Caenorhabditis elegans S1 motif domain-containing protein (CELE_ZK973.1)

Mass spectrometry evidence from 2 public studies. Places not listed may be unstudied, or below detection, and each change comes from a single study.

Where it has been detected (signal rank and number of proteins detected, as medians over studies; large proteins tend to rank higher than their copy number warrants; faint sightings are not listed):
young adult | no. 3500 of 5400 (1 study)

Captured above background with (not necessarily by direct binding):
streptavidin pull-downs of biotinylated proteins from whole Caenorhabditis elegans animals | DAF-16::TurboID pull-down vs control line pull-down, wild-type background | 24-fold (n=3)
streptavidin pull-downs of biotinylated proteins from whole Caenorhabditis elegans animals | DAF-16::TurboID pull-down in daf-2(e1370) vs control line pull-down | 200-fold (n=3)